Gallus gallus NUP62 (Nsp1_C domain-containing protein)

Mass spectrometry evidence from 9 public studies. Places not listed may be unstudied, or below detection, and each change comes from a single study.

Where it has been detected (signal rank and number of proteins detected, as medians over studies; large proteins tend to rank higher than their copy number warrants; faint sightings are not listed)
chondrogenic micromass culture [no. 1400 of 5900 (1 study)]
DT40 cells [no. 1300 of 5100 (2 studies, 660 to 1900)]
bursa of Fabricius (Gallus gallus with Reticuloendotheliosis virus) [no. 1400 of 5600 (1 study)]
midbrain [no. 1500 of 5800 (1 study)]
embryonic fibroblasts [no. 1400 of 2300 (1 study)]
brain [no. 2300 of 6300 (1 study)]
liver [no. 2700 of 5300 (1 study)]

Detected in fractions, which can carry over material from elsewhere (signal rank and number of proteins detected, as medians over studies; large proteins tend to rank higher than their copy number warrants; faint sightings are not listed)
DT40 cells, chromatin [no. 1600 of 5700 (1 study)]

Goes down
day 15 vs day 1 of chondrogenic culture, in chondrogenic micromass cultures from chicken embryonic limb bud chondroprogenitor cells: 5.8× (n=3)
day 6 vs day 1 of chondrogenic culture, in chondrogenic micromass cultures from chicken embryonic limb bud chondroprogenitor cells: 15× (n=3)

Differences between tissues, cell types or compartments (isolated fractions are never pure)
migrasomes (collagen) vs cell body, in Gallus gallus embryo cells: 2× lower (n=3)
migrasomes (trypsin) vs cell body, in Gallus gallus embryo cells: 2.1× lower (n=2)